**HVO_B0376 (probable oxidoreductase (aldo-keto reductase family protein)) in Haloferax volcanii**

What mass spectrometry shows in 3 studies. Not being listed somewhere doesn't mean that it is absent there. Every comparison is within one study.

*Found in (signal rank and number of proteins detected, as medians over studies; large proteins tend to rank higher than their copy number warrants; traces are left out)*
cultured cells [no. 130 of 2100 (2 studies, 50 to 220)]

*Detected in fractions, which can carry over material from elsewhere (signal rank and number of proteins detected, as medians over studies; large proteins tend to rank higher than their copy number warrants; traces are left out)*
cultured cells, soluble fraction [no. 100 of 2200 (1 study)]
cultured cells, membranes [no. 260 of 2200 (1 study)]